ilvG Acetolactate synthase isozyme 2 large subunit in Escherichia coli

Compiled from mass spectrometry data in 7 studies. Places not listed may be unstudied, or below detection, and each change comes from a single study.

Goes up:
- Escherichia coli K-12 cells; editing-deficient IleRS vs wild-type IleRS, both with clpB deletion and norvaline added: 2.2-fold (n=4)
- Escherichia coli K-12 cells; norvaline added vs no addition, editing-deficient IleRS: 2-fold (n=4)
- Escherichia coli ATCC 25922 grown to early stationary phase in Mueller-Hinton broth; nitroxoline-resistant mutant M7 vs wild type: 1.5-fold (n=4)
- Escherichia coli K-12 MG1655 cultures; lon E240K suppressor vs rnpA49 parent, both at 30 C: 1.7-fold (n=2)
- Escherichia coli K-12 MG1655 cultures; lon E240K suppressor vs rnpA49 parent, both at 40 C: 2.6-fold (n=2)
- Escherichia coli K-12 MG1655 cultures; 5x rnpA49 amplification vs rnpA49 parent, both at 30 C: 1.5-fold (n=2)
- soluble fraction of E. coli delta metC cells grown in minimal medium to stationary phase; Resc4 expression vs natural metC expression: quantified only in Resc4 soluble (n=3)

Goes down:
- Escherichia coli clinical strain B36 cells; human serum vs RPMI medium, 2 h: 1.7-fold (n=6)
- Escherichia coli clinical strain MS14384 cells; human serum vs RPMI medium, 2 h: 2-fold (n=6)
- Escherichia coli K-12 MG1655 cells grown in MOPS glucose minimal medium; aerobic vs anaerobic growth, wild type: 1.8-fold (n=3)
- Escherichia coli BW25113 cells grown in M9 minimal medium; glucose plus casamino acids vs glucose only, wild type: quantified only in WT glucose (n=3)